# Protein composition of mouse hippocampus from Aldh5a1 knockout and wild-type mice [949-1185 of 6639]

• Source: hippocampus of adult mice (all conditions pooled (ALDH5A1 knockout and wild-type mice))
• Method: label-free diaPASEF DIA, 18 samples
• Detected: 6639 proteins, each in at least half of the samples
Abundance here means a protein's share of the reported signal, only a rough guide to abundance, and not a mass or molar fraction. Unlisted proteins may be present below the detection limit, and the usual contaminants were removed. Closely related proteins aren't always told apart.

• Syntaxin-7 (Stx7) — 180 ppm
• Calumenin (Calu) — 180 ppm
• Synapsin-3 (Syn3) — 180 ppm
• Translocon-associated protein subunit alpha (Ssr1) — 180 ppm
• Succinate dehydrogenase cytochrome b560 subunit, mitochondrial (Sdhc) — 180 ppm
• Large ribosomal subunit protein eL38 (Rpl38) — 180 ppm
• GTPase NRas (Nras) — 180 ppm
• ATP-dependent 6-phosphofructokinase, liver type (Pfkl) — 180 ppm
• Large ribosomal subunit protein uL29 (Rpl35) — 180 ppm
• Tyrosine-protein phosphatase non-receptor type 11 (Ptpn11) — 180 ppm
• Ferritin heavy chain (Fth1) — 180 ppm
• Striatin-4 (Strn4) — 180 ppm
• Protein-tyrosine kinase 2-beta (Ptk2b) — 180 ppm
• Transcription elongation factor A protein-like 5 (Tceal5) — 180 ppm
• ARF GTPase-activating protein GIT1 (Git1) — 180 ppm
• Numb-like protein (Numbl) — 180 ppm
• Ribose-phosphate pyrophosphokinase 1 (Prps1) — 170 ppm
• NADH dehydrogenase [ubiquinone] iron-sulfur protein 5 (Ndufs5) — 170 ppm
• Coiled-coil-helix-coiled-coil-helix domain containing 3 (Chchd3) — 170 ppm
• Bifunctional glutamate/proline--tRNA ligase (Eprs1) — 170 ppm
• CD166 antigen (Alcam) — 170 ppm
• Heterogeneous nuclear ribonucleoprotein D-like (Hnrnpdl) — 170 ppm
• Clusterin (Clu) — 170 ppm
• Auxilin (Dnajc6) — 170 ppm
• Cell adhesion molecule 4 (Cadm4) — 170 ppm
• NADP-dependent malic enzyme, mitochondrial (Me3) — 170 ppm
• Barrier-to-autointegration factor (Banf1) — 170 ppm
• Thioredoxin-like protein 1 (Txnl1) — 170 ppm
• Metabotropic glycine receptor (Gpr158) — 170 ppm
• Leucine-rich repeat-containing protein 7 (Lrrc7) — 170 ppm
• Vesicle-associated membrane protein 2 (Vamp2) — 170 ppm
• TOM1-like protein 2 (Tom1l2) — 170 ppm
• Cysteine-rich protein 2 (Crip2) — 170 ppm
• Dynactin subunit 1 (Dctn1) — 170 ppm
• Centromere protein V (Cenpv) — 170 ppm
• Disks large homolog 3 (Dlg3) — 170 ppm
• Large ribosomal subunit protein uL13 (Rpl13a) — 170 ppm
• Complexin-1 (Cplx1) — 170 ppm
• Spermine synthase (Sms) — 170 ppm
• Lon protease homolog, mitochondrial (Lonp1) — 170 ppm
• V-type proton ATPase subunit G 2 (Atp6v1g2) — 170 ppm
• 26S proteasome regulatory subunit 4 (Psmc1) — 170 ppm
• Proto-oncogene tyrosine-protein kinase Src (Src) — 170 ppm
• Protein S100-A13 (S100a13) — 170 ppm
• Monoglyceride lipase (Mgll) — 170 ppm
• Dynamin-like GTPase OPA1, mitochondrial (Opa1) — 170 ppm
• Cytoplasmic dynein 1 intermediate chain 2 (Dync1i2) — 170 ppm
• IQ motif and Sec7 domain 1 (Iqsec1) — 170 ppm
• Paraspeckle component 1 (Pspc1) — 170 ppm
• Neurobeachin (Nbea) — 170 ppm
• UBX domain-containing protein 1 (Ubxn1) — 170 ppm
• 26S proteasome non-ATPase regulatory subunit 13 (Psmd13) — 170 ppm
• Syntaxin-12 (Stx12) — 170 ppm
• Protein tweety homolog 1 (Ttyh1) — 170 ppm
• Serine/threonine-protein phosphatase 5 (Ppp5c) — 170 ppm
• Large ribosomal subunit protein eL42 (Rpl36a) — 170 ppm
• THO complex subunit 4 (Alyref) — 170 ppm
• Metaxin-2 (Mtx2) — 170 ppm
• Serine/threonine-protein phosphatase 2A 56 kDa regulatory subunit epsilon isoform (Ppp2r5e) — 170 ppm
• Signal peptidase complex subunit 2 (Spcs2) — 170 ppm
• 26S proteasome non-ATPase regulatory subunit 7 (Psmd7) — 170 ppm
• Casein kinase II subunit beta (Csnk2b) — 170 ppm
• Aldehyde dehydrogenase X, mitochondrial (Aldh1b1) — 170 ppm
• Proteasome subunit beta type-5 (Psmb5) — 170 ppm
• Ras GTPase-activating protein-binding protein 2 (G3bp2) — 170 ppm
• Adenosine kinase (Adk) — 170 ppm
• ADP-ribosylation factor-like protein 6-interacting protein 1 (Arl6ip1) — 170 ppm
• Histone H1.0 (H1-0) — 170 ppm
• SUMO-activating enzyme subunit 2 (Uba2) — 160 ppm
• Eukaryotic translation initiation factor 2 subunit 3, X-linked (Eif2s3x) — 160 ppm
• Xaa-Pro aminopeptidase 1 (Xpnpep1) — 160 ppm
• COP9 signalosome complex subunit 2 (Cops2) — 160 ppm
• cGMP-dependent protein kinase (Prkg2) — 160 ppm
• DmX-like protein 2 (Dmxl2) — 160 ppm
• Polyadenylate-binding protein-interacting protein 1 (Paip1) — 160 ppm
• Transmembrane emp24 domain-containing protein 10 (Tmed10) — 160 ppm
• Nucleosome assembly protein 1-like 1 (Nap1l1) — 160 ppm
• Arylsulfatase B (Arsb) — 160 ppm
• Cytoplasmic dynein 1 intermediate chain 1 (Dync1i1) — 160 ppm
• Ankyrin repeat and sterile alpha motif domain-containing protein 1B (Anks1b) — 160 ppm
• Mitochondrial pyruvate carrier 2 (Mpc2) — 160 ppm
• Sepiapterin reductase (Spr) — 160 ppm
• Receptor-type tyrosine-protein phosphatase delta (Ptprd) — 160 ppm
• Glutathione S-transferase omega-1 (Gsto1) — 160 ppm
• LanC-like protein 2 (Lancl2) — 160 ppm
• Neurofilament heavy polypeptide (Nefh) — 160 ppm
• Bifunctional purine biosynthesis protein ATIC (Atic) — 160 ppm
• GTPase HRas (Hras) — 160 ppm
• Acylphosphatase-2 (Acyp2) — 160 ppm
• Glyoxalase domain-containing protein 4 (Glod4) — 160 ppm
• Large ribosomal subunit protein bL12m (Mrpl12) — 160 ppm
• Calpain-5 (Capn5) — 160 ppm
• Hydroxyacylglutathione hydrolase, mitochondrial (Hagh) — 160 ppm
• Coxsackievirus and adenovirus receptor homolog (Cxadr) — 160 ppm
• Phospholipid phosphatase-related protein type 4 (Plppr4) — 160 ppm
• Peptidyl-prolyl cis-trans isomerase FKBP3 (Fkbp3) — 160 ppm
• GTP-binding protein Di-Ras2 (Diras2) — 160 ppm
• OCIA domain-containing protein 1 (Ociad1) — 160 ppm
• Ras-related protein Rab-13 (Rab13) — 160 ppm
• Inosine triphosphate pyrophosphatase (Itpa) — 160 ppm
• cAMP-dependent protein kinase type II-beta regulatory subunit (Prkar2b) — 160 ppm
• Protein SCAI (Scai) — 160 ppm
• Methionine--tRNA ligase, cytoplasmic (Mars1) — 160 ppm
• Retinol dehydrogenase 14 (Rdh14) — 160 ppm
• Pyridoxine-5'-phosphate oxidase (Pnpo) — 160 ppm
• Protein phosphatase 1H (Ppm1h) — 160 ppm
• Arf-GAP with GTPase, ANK repeat and PH domain-containing protein 3 (Agap3) — 160 ppm
• Protein kinase C iota type (Prkci) — 160 ppm
• Chondroitin sulfate proteoglycan 5 (Cspg5) — 160 ppm
• Acylphosphatase-1 (Acyp1) — 160 ppm
• Amyloid-beta precursor protein (App) — 160 ppm
• Lamina-associated polypeptide 2, isoforms beta/delta/epsilon/gamma (Tmpo) — 160 ppm
• Hypoxanthine-guanine phosphoribosyltransferase (Hprt1) — 160 ppm
• TFG protein (Tfg) — 160 ppm
• 5'-nucleotidase domain containing 2 (Nt5dc2) — 160 ppm
• CLIP-associating protein 2 (Clasp2) — 160 ppm
• Abl interactor 1 (Abi1) — 160 ppm
• Diphosphoinositol polyphosphate phosphohydrolase 3-alpha (Nudt10/Nudt11) — 160 ppm
• Mitochondrial carrier homolog 1 (Mtch1) — 160 ppm
• Rho-associated protein kinase (Rock2) — 160 ppm
• Pyruvate dehydrogenase protein X component, mitochondrial (Pdhx) — 160 ppm
• ELAV-like protein 1 (Elavl1) — 160 ppm
• Coronin-1C (Coro1c) — 160 ppm
• AP-1 complex subunit gamma-1 (Ap1g1) — 160 ppm
• SUMO-conjugating enzyme UBC9 (Ube2i) — 160 ppm
• Glycylpeptide N-tetradecanoyltransferase 1 (Nmt1) — 160 ppm
• Protein FAM98B (Fam98b) — 160 ppm
• Small ribosomal subunit protein uS7 (Rps5) — 150 ppm
• Guanine nucleotide-binding protein subunit beta-5 (Gnb5) — 150 ppm
• Cbx3 protein (Cbx3) — 150 ppm
• Alpha-2-HS-glycoprotein (Ahsg) — 150 ppm
• Inactive dipeptidyl peptidase 10 (Dpp10) — 150 ppm
• cAMP-dependent protein kinase type I-alpha regulatory subunit (Prkar1a) — 150 ppm
• Prelamin-A/C (Lmna) — 150 ppm
• ELAV-like protein 4 (Elavl4) — 150 ppm
• Thymosin beta-4 (Tmsb4x) — 150 ppm
• Putative hydrolase DDAH2 (Ddah2) — 150 ppm
• Ubiquilin-1 (Ubqln1) — 150 ppm
• Protein NDRG4 (Ndrg4) — 150 ppm
• Large ribosomal subunit protein eL29 (Rpl29) — 150 ppm
• Alpha-1-antitrypsin 1-5 (Serpina1e) — 150 ppm
• RNA binding protein fox-1 homolog 2 (Rbfox2) — 150 ppm
• MAGUK p55 subfamily member 2 (Mpp2) — 150 ppm
• Tryptophan--tRNA ligase, cytoplasmic (Wars1) — 150 ppm
• Actin-related protein 5 (Actr5) — 150 ppm
• Small ribosomal subunit protein eS17 (Rps17) — 150 ppm
• Phenylalanine--tRNA ligase beta subunit (Farsb) — 150 ppm
• UPF0696 protein C11orf68 homolog (Bles03) — 150 ppm
• OX-2 membrane glycoprotein (Cd200) — 150 ppm
• Glutamine amidotransferase-like class 1 domain-containing protein 1 (Gatd1) — 150 ppm
• Voltage-gated potassium channel subunit beta-2 (Kcnab2) — 150 ppm
• Catalase (Cat) — 150 ppm
• Synaptosomal-associated protein 47 (Snap47) — 150 ppm
• Aldo-keto reductase family 1 member B1 (Akr1b1) — 150 ppm
• Inositol-trisphosphate 3-kinase A (Itpka) — 150 ppm
• RNA-binding motif protein, X chromosome (Rbmx) — 150 ppm
• Kinesin-1 heavy chain (Kif5b) — 150 ppm
• Coronin-1B (Coro1b) — 150 ppm
• NADH dehydrogenase [ubiquinone] iron-sulfur protein 4, mitochondrial (Ndufs4) — 150 ppm
• Asparagine--tRNA ligase, cytoplasmic (Nars1) — 150 ppm
• High mobility group protein B2 (Hmgb2) — 150 ppm
• Prostamide/prostaglandin F synthase (Prxl2b) — 150 ppm
• Sodium channel protein type 2 subunit alpha (Scn2a) — 150 ppm
• Probable proton-coupled zinc antiporter SLC30A3 (Slc30a3) — 150 ppm
• V-type proton ATPase subunit G 1 (Atp6v1g1) — 150 ppm
• Ras-related protein Rab-18 (Rab18) — 150 ppm
• Eukaryotic translation initiation factor 4E (Eif4e) — 150 ppm
• 2,4-dienoyl-CoA reductase [(3E)-enoyl-CoA-producing], mitochondrial (Decr1) — 150 ppm
• DNA repair nuclease/redox regulator APEX1 (Apex1) — 150 ppm
• Solute carrier family 12 member 7 (Slc12a7) — 150 ppm
• Kelch-like protein 12 (Klhl12) — 150 ppm
• Serine/threonine-protein phosphatase PGAM5, mitochondrial (Pgam5) — 150 ppm
• Neuronal growth regulator 1 (Negr1) — 150 ppm
• Protein transport protein Sec23A (Sec23a) — 150 ppm
• WD repeat domain phosphoinositide-interacting protein 4 (Wdr45) — 150 ppm
• Activated RNA polymerase II transcriptional coactivator p15 (Sub1) — 150 ppm
• Phospholipid phosphatase 3 (Plpp3) — 150 ppm
• Cullin-3 (Cul3) — 150 ppm
• Contactin-associated protein 1 (Cntnap1) — 150 ppm
• Tripeptidyl-peptidase 2 (Tpp2) — 150 ppm
• Heterogeneous nuclear ribonucleoprotein H (Hnrnph1) — 150 ppm
• Vacuolar protein sorting-associated protein 4B (Vps4b) — 150 ppm
• Complement component 1 Q subcomponent-binding protein, mitochondrial (C1qbp) — 150 ppm
• small monomeric GTPase (Sar1a) — 150 ppm
• Proteasome subunit beta type-10 (Psmb10) — 150 ppm
• DAZ-associated protein 1 (Dazap1) — 150 ppm
• Dual specificity calcium/calmodulin-dependent 3',5'-cyclic nucleotide phosphodiesterase 1A (Pde1a) — 150 ppm
• Guanylate-binding protein 9 (Gbp9) — 150 ppm
• Proteasome subunit beta type-8 (Psmb8) — 150 ppm
• Protein kinase C epsilon type (Prkce) — 150 ppm
• 26S proteasome regulatory subunit 7 (Psmc2) — 150 ppm
• Leucine-rich repeat and immunoglobulin-like domain-containing nogo receptor-interacting protein 1 (Lingo1) — 150 ppm
• Neural cell adhesion molecule L1-like protein (Chl1) — 150 ppm
• Serine-threonine kinase receptor-associated protein (Strap) — 150 ppm
• EH domain-containing protein 3 (Ehd3) — 150 ppm
• ATP-dependent RNA helicase DDX1 (Ddx1) — 150 ppm
• E3 ubiquitin-protein ligase CHIP (Stub1) — 150 ppm
• Ras-related protein Rap-1b (Rap1b) — 150 ppm
• Homer protein homolog 1 (Homer1) — 150 ppm
• Peroxisomal multifunctional enzyme type 2 (Hsd17b4) — 150 ppm
• SH3 and multiple ankyrin repeat domains protein 2 (Shank2) — 150 ppm
• A-type voltage-gated potassium channel KCND2 (Kcnd2) — 150 ppm
• Copine-7 (Cpne7) — 150 ppm
• Calcium-transporting ATPase (Atp2b4) — 150 ppm
• Cell adhesion molecule 3 (Cadm3) — 150 ppm
• Leucine-rich repeat-containing protein 59 (Lrrc59) — 140 ppm
• Alpha-actinin-1 (Actn1) — 140 ppm
• Electron transfer flavoprotein-ubiquinone oxidoreductase, mitochondrial (Etfdh) — 140 ppm
• Glucosidase 2 subunit beta (Prkcsh) — 140 ppm
• ATP-dependent RNA helicase DDX3X (Ddx3x) — 140 ppm
• Small ribosomal subunit protein eS6 (Rps6) — 140 ppm
• Charged multivesicular body protein 4b (Chmp4b) — 140 ppm
• Eukaryotic translation initiation factor 3 subunit G (Eif3g) — 140 ppm
• Synemin (Synm) — 140 ppm
• WW domain-binding protein 2 (Wbp2) — 140 ppm
• Myosin-9 (Myh9) — 140 ppm
• Endonuclease domain-containing 1 protein (Endod1) — 140 ppm
• Flotillin-1 (Flot1) — 140 ppm
• Ras-related protein Rab-4A (Rab4a) — 140 ppm
• Eukaryotic translation initiation factor 3 subunit D (Eif3d) — 140 ppm
• Abl interactor 2 (Abi2) — 140 ppm
• Thymosin beta-10 (Tmsb10) — 140 ppm
• Coatomer subunit alpha (Copa) — 140 ppm
• Serine/threonine-protein kinase BRSK1 (Brsk1) — 140 ppm
• Staphylococcal nuclease domain-containing protein 1 (Snd1) — 140 ppm
• Cytochrome b-c1 complex subunit 6, mitochondrial (Uqcrh) — 140 ppm
• Cytoplasmic phosphatidylinositol transfer protein 1 (Pitpnc1) — 140 ppm
• Glia maturation factor beta (Gmfb) — 140 ppm
• Dynactin subunit 3 (Dctn3) — 140 ppm
• Importin-5 (Ipo5) — 140 ppm
• Guanine nucleotide exchange factor MSS4 (Rabif) — 140 ppm
• Talin 2 (Tln2) — 140 ppm
• Dolichyl-diphosphooligosaccharide--protein glycosyltransferase subunit 2 (Rpn2) — 140 ppm
• Septin-9 (Septin9) — 140 ppm
• Tropomodulin-2 (Tmod2) — 140 ppm
• Non-POU domain-containing octamer-binding protein (Nono) — 140 ppm
• Zinc finger C2HC domain-containing protein 1A (Zc2hc1a) — 140 ppm